## Proteins co-purifying with AP-3β-GFP from Arabidopsis thaliana seedlings compared with free GFP

AP-3β is the large subunit of the AP-3 adaptor complex, which in plants sorts membrane cargo to the vacuole. The study proposes that AP-3β also acts as an adaptor that brings the 19S regulatory particle of the proteasome to heat-induced stress granules, where its deubiquitylating activity helps them disassemble. GFP-tagged AP-3β expressed from its own promoter was captured with anti-GFP beads from extracts of 7-day-old seedlings and compared with captures from seedlings expressing GFP alone.

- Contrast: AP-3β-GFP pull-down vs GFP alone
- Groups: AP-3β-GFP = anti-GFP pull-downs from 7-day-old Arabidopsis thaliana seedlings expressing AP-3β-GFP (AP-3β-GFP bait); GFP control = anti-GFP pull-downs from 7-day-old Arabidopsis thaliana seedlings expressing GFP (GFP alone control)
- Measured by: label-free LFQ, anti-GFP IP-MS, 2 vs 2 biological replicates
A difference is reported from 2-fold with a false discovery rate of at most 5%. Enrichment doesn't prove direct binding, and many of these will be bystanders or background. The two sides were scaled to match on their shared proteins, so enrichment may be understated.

Of 281 proteins tested, 131 were enriched.

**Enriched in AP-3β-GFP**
- RPN7 26S proteasome non-ATPase regulatory subunit 6 homolog; 18x
- CHC1 Clathrin heavy chain 1; 5.8x
- RPS3AB Small ribosomal subunit protein eS1y; 5.3x
- AT3G08030 Protein of unknown function, DUF642; 5.2x
- rps3 Small ribosomal subunit protein uS3c; 5.1x
- rpl14 Large ribosomal subunit protein uL14c; 4.1x
- RPL6B/RPL6C Large ribosomal subunit protein eL6y; 3.7x
- RPS27AC/RPS27AB/RPS27AA/… Ubiquitin-ribosomal protein eS31x fusion protein; 3.5x
- TUBB5 Tubulin beta-5 chain; 3.3x
- HSP70-1 Heat shock 70 kDa protein 1; 3.3x
- CCT4 T-complex protein 1 subunit delta; 3.1x
- RPS3A Small ribosomal subunit protein uS3z; 3.1x
- RPS8A Small ribosomal subunit protein eS8z; 3x
- TUBB4 Tubulin beta-4 chain; 2.9x
- AT5G62700.1 tubulin beta chain 3; 2.9x
- CCT6A/CCT6B T-complex protein 1 subunit zeta 1; 2.5x
- PPC3 Phosphoenolpyruvate carboxylase 3; 2.5x
- HSP70-3 Heat shock 70 kDa protein 3; 2.4x
- ATJ3 Chaperone protein dnaJ 3; 2.3x
- KAS1 3-oxoacyl-[acyl-carrier-protein] synthase I, chloroplastic; 2.2x
- ACT8 Actin-8; 2.2x
- PIP2-1 Aquaporin PIP2-1; 2.2x
- GER3 Germin-like protein subfamily 3 member 3; 2.1x
- PTAC16 Protein PLASTID TRANSCRIPTIONALLY ACTIVE 16, chloroplastic; 2x

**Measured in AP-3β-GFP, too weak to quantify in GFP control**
- AP3M AP-3 complex subunit mu; 2/2 replicates
- At3g50860 AP-3 complex subunit sigma; 2/2 replicates
- RPL7C Large ribosomal subunit protein uL30x; 2/2 replicates
- RPL7AB Large ribosomal subunit protein eL8y; 2/2 replicates
- CRD1 Magnesium-protoporphyrin IX monomethyl ester [oxidative] cyclase, chloroplastic; 2/2 replicates
- RPL22C Large ribosomal subunit protein eL22y; 2/2 replicates
- RPT3 26S proteasome regulatory subunit 6B homolog; 2/2 replicates
- RPL21 Large ribosomal subunit protein bL21c; 2/2 replicates
- RPN3A 26S proteasome non-ATPase regulatory subunit 3 homolog A; 2/2 replicates
- RPT5A/RPT5B 26S proteasome regulatory subunit 6A homolog A; 2/2 replicates
- RPN1A 26S proteasome non-ATPase regulatory subunit 2 homolog A; 2/2 replicates
- NOP5-2 Probable nucleolar protein 5-2; 2/2 replicates
- At3g20820 Leucine-rich repeat (LRR) family protein; 2/2 replicates
- RPT1A 26S proteasome regulatory subunit 7 homolog A; 2/2 replicates
- RPS27A/RPS27B Small ribosomal subunit protein eS27z; 2/2 replicates
- RPT4A 26S proteasome regulatory subunit 10B homolog A; 2/2 replicates
- PAD1 Proteasome subunit alpha type-7-A; 2/2 replicates
- RPN5A/RPN5B 26S proteasome non-ATPase regulatory subunit 12 homolog A; 2/2 replicates
- TUBB7 Tubulin beta-7 chain; 2/2 replicates
- RPS3B Small ribosomal subunit protein uS3y; 2/2 replicates
- PAC1 Proteasome subunit alpha type-4-A; 2/2 replicates
- PBA1 Proteasome subunit beta type-6; 2/2 replicates
- RPL17A/RPL17B Large ribosomal subunit protein uL22z; 2/2 replicates
- RPL7B Large ribosomal subunit protein uL30y; 2/2 replicates
- RPL10AA Large ribosomal subunit protein uL1z; 2/2 replicates
- CCT1 T-complex protein 1 subunit alpha; 2/2 replicates
- PAA1 Proteasome subunit alpha type-6-A; 2/2 replicates
- RPN11 26S proteasome non-ATPase regulatory subunit 14 homolog; 2/2 replicates
- PORB/PORA Protochlorophyllide reductase B, chloroplastic; 2/2 replicates
- TUBB9 Tubulin beta-9 chain; 2/2 replicates
- RPN6 26S proteasome non-ATPase regulatory subunit 11 homolog; 2/2 replicates
- CCT8 T-complex protein 1 subunit theta; 2/2 replicates
- rps2 Small ribosomal subunit protein uS2c; 2/2 replicates
- PAG1 Proteasome subunit alpha type-3; 2/2 replicates
- ZEP Zeaxanthin epoxidase, chloroplastic; 2/2 replicates
- PBF1 Proteasome subunit beta type-1; 2/2 replicates
- RPN2A 26S proteasome non-ATPase regulatory subunit 1 homolog A; 2/2 replicates
- At5g11420 BIIDXI-like protein At5g11420; 2/2 replicates
- PBD2 Proteasome subunit beta type-2-B; 2/2 replicates
- At4g34450 Coatomer subunit gamma; 2/2 replicates
- RABA2C Ras-related protein RABA2c; 2/2 replicates
- RPN12A 26S proteasome non-ATPase regulatory subunit 8 homolog A; 2/2 replicates
- LHCB5 Chlorophyll a-b binding protein CP26, chloroplastic; 2/2 replicates
- RPL17 Large ribosomal subunit protein bL17c; 2/2 replicates
- At5g45950 GDSL esterase/lipase At5g45950; 2/2 replicates
- CCT3 T-complex protein 1 subunit gamma; 2/2 replicates
- RPN8A/RPN8B 26S proteasome non-ATPase regulatory subunit 7 homolog A; 2/2 replicates
- RPL35AD/RPL35AB/RPL35AC/… Large ribosomal subunit protein eL33x; 2/2 replicates
- CCT2 T-complex protein 1 subunit beta; 2/2 replicates
- RABG3F Ras-related protein RABG3f; 2/2 replicates
- RPL9D Large ribosomal subunit protein uL6x; 2/2 replicates
- XI-K Myosin-17; 2/2 replicates
- BIG Auxin transport protein BIG; 2/2 replicates
- RPS28A Small ribosomal subunit protein eS28z/eS28y; 2/2 replicates
- AVP1 Pyrophosphate-energized vacuolar membrane proton pump 1; 2/2 replicates
- TPT Triose phosphate/phosphate translocator TPT, chloroplastic; 2/2 replicates
- DHS1 Phospho-2-dehydro-3-deoxyheptonate aldolase 1, chloroplastic; 2/2 replicates
- SRP-54C Signal recognition particle subunit SRP54 3; 2/2 replicates
- PAF1/PAF2 Proteasome subunit alpha type-1-A; 2/2 replicates
- PAE2/PAE1 Proteasome subunit alpha type-5-B; 2/2 replicates
- RPS3C Small ribosomal subunit protein uS3x; 2/2 replicates
- AT3G61820.1 Eukaryotic aspartyl protease family protein; 2/2 replicates
- VHA-A V-type proton ATPase catalytic subunit A; 2/2 replicates
- REC1 Protein REDUCED CHLOROPLAST COVERAGE 1; 2/2 replicates
- RPT6B/RPT6A 26S proteasome regulatory subunit 8 homolog B; 2/2 replicates
- PORC Protochlorophyllide reductase C, chloroplastic; 2/2 replicates
- rps15 Small ribosomal subunit protein uS15c; 2/2 replicates
- ADG2 Glucose-1-phosphate adenylyltransferase large subunit 1, chloroplastic; 2/2 replicates
- RPI3 Probable ribose-5-phosphate isomerase 3, chloroplastic; 2/2 replicates
- TSN2 Ribonuclease TUDOR 2; 2/2 replicates
- RPL32A Large ribosomal subunit protein eL32z; 2/2 replicates
- At5g08690/At5g08670/At5g08680 ATP synthase subunit beta-2, mitochondrial; 2/2 replicates
- psbC Photosystem II CP43 reaction center protein; 2/2 replicates
- HSP90-5 Heat shock protein 90-5, chloroplastic; 2/2 replicates
- At5g46580 Pentatricopeptide repeat-containing protein At5g46580, chloroplastic; 2/2 replicates
- RPS25B Small ribosomal subunit protein eS25y; 2/2 replicates
- LHCA3 Photosystem I chlorophyll a/b-binding protein 3-1, chloroplastic; 2/2 replicates
- RABA1C Ras-related protein RABA1c; 2/2 replicates
- BCA4 Beta carbonic anhydrase 4; 2/2 replicates
- RPP3B/RPP3A Large ribosomal subunit protein P3y; 2/2 replicates
- CHLM Magnesium protoporphyrin IX methyltransferase, chloroplastic; 2/2 replicates
- RPN10 26S proteasome non-ATPase regulatory subunit 4 homolog; 2/2 replicates
- At3g62120 Proline--tRNA ligase, cytoplasmic; 2/2 replicates
- At5g08180 H/ACA ribonucleoprotein complex subunit 2-like protein; 2/2 replicates
- PBB1 Proteasome subunit beta type-7-A; 2/2 replicates
- HCF244 Protein HIGH CHLOROPHYLL FLUORESCENCE PHENOTYPE 244, chloroplastic; 2/2 replicates
- RPN9A 26S proteasome non-ATPase regulatory subunit 13 homolog A; 2/2 replicates
- HSP70-4 Heat shock 70 kDa protein 4; 2/2 replicates
- CHLP Geranylgeranyl diphosphate reductase, chloroplastic; 2/2 replicates
- FFC Signal recognition particle subunit SRP54, chloroplastic; 2/2 replicates
- ECR Very-long-chain enoyl-CoA reductase; 2/2 replicates
- CHLD Magnesium-chelatase subunit ChlD, chloroplastic; 2/2 replicates
- PIP2-7 Aquaporin PIP2-7; 2/2 replicates
- rpl23-A Large ribosomal subunit protein uL23cz/uL23cy; 2/2 replicates
- RABA4B Ras-related protein RABA4b; 2/2 replicates
- SEC6 Exocyst complex component SEC6; 2/2 replicates
- RPS16-1 Small ribosomal subunit protein bS16cy; 2/2 replicates
- At1g04170 eukaryotic translation initiation factor 2 gamma subunit; 2/2 replicates
- TOC159 Translocase of chloroplast 159, chloroplastic; 2/2 replicates
- ARL8B ADP-ribosylation factor-like protein 8b; 2/2 replicates
- accD Acetyl-coenzyme A carboxylase carboxyl transferase subunit beta, chloroplastic; 2/2 replicates
- RPN9B 26S proteasome non-ATPase regulatory subunit 13 homolog B; 2/2 replicates
- CHLH Magnesium-chelatase subunit ChlH, chloroplastic; 2/2 replicates
- atpE ATP synthase epsilon chain, chloroplastic; 2/2 replicates
- BIG3 Brefeldin A-inhibited guanine nucleotide-exchange protein 3; 2/2 replicates
- AT5G19820.1 ARM repeat superfamily protein; 2/2 replicates
- AHASS1 Acetolactate synthase small subunit 1, chloroplastic; 2/2 replicates

The AP-3 mu and sigma subunits were detected only with the tagged bait, consistent with capture of AP-3 complex components. Several 19S regulatory particle subunits from both the lid and the base (RPN7, RPN3A, RPN1A, RPT3, RPT5) are also enriched or seen only with the bait. Ribosomal proteins, HSP70s, chaperonin subunits, tubulins and abundant chloroplast proteins often bind nonspecifically in plant pull-downs, so their enrichment should be read with caution.